== Equus caballus Vascular cell adhesion molecule 1 (VCAM1) [ENSECAP00000014290] ==

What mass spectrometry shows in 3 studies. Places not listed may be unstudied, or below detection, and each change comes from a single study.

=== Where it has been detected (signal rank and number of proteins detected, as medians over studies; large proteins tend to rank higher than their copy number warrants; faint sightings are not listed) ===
• common digital extensor tendon — rank 1100 of 3800 (1 study)
• superficial digital flexor tendon — rank 1200 of 4600 (1 study)
• deep digital flexor tendon — rank 1400 of 3900 (1 study)
• right ventricle — rank 2900 of 4600 (1 study)
• left ventricle — rank 3000 of 4500 (1 study)
• right atrium — rank 3300 of 4800 (1 study)

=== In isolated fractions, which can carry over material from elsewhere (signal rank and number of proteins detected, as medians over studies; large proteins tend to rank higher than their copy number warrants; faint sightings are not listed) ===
• blood plasma, depleted of abundant proteins — rank 130 of 930 (1 study)